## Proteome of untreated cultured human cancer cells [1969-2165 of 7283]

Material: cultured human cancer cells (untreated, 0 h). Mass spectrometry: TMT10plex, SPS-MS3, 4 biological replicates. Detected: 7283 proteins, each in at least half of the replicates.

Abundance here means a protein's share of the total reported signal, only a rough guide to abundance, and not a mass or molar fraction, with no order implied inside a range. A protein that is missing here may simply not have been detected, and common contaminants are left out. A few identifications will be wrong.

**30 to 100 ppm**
A0A1W2PRB8 – Cofactor required for Sp1 transcriptional activation subunit 6
ACTR8
AIDA
AKAP8
AKR1A1
ALDH3A2
AP3M1
AP3S1
ARAP1
ARHGAP5
ARL8B
ARPC4
ARPC5
ATP13A1
ATP6V1F
ATP6V1H
BAIAP2
BCAP31
BCAS3
BCKDHA
BICD2
BMI1
BOP1
BUB3
CAMK2G
CAMSAP1
CAPN1
CAPNS1
CAT
CCDC51
CDK5RAP2
CHAF1B
CHCHD6
CHMP2A
CHMP3
CHP1
CLINT1
CLNS1A
CMSS1
COA3
COL3A1
COPG2
CRELD2
CRKL
DAP3
DDOST
DDR2
DNAJA3
DNAJC13
DNAJC19
DNTTIP1
DUS3L
EEF1E1
EHD1
EIF2B3
EIF3M
EIF4A2
ELP3
EXOC7
FANCI
FCF1
FKBP9
FLAD1
FNBP1
FRG1
FTO
GAK
GALE
GALNT2
GATAD2B
GIT2
GNB1
GNPNAT1
GPATCH1
GPS1
GTF2B
GTF3C4
HIBCH
HINT2
HMGA1
INTS12
IRF2BP2
ITM2C
KIF20A
KIF2C
KIFBP
LARP4B
LLGL1
LRIF1
LRRC40
LSM14A
MAGOH
MAP1S
MCM3AP
MFAP1
MFN2
MGA
MLF2
MNAT1
MORF4L1
MRPL1
MRPL23
MRPL38
MRPS22
MRPS30
MSRB3
MTG1
MYCBP2
NCDN
NDUFS7
NENF
NFRKB
NHERF2
NIBAN1
NOB1
NSL1
NUDT9
OFD1
OTOA
OTUD4
P4HA2
PBX2
PDPK1/PDPK2P
PGLS
PGRMC1
PHC2
PKN2
PLK1
PLXNB2
PNP
POLD1
POLD3
POLR2L
POP7
POR
PRPF19
PRR12
PSMD10
PTCD3
QRSL1
RBBP5
RBM27
RBPJ
RCHY1
RELA
RFC1
RIC8A
RING1
RIPK1
RPL18
RPL7L1
RPS27
RPS27L
RSBN1L
RTCA
SAP18
SAR1A
SDE2
SEC63
SENP3
SEPTIN10
SETD2
SH2D4A
SLC3A2
SMS
SNF8
SRI
SRP14
SSBP1
STARD7
STRBP
SUCLA2
SUMF2
SYAP1
TBCB
TBK1
TDRD3
TFIP11
TMA16
TOMM34
TRIOBP
TRIP10
TTC28
TUBB
TXNRD2
UBAC1
UBE4B
UBLCP1
UNK
UTP15
VPS36
WAPL
WDFY1
WDR3
XPC
ZNF24
ZNF346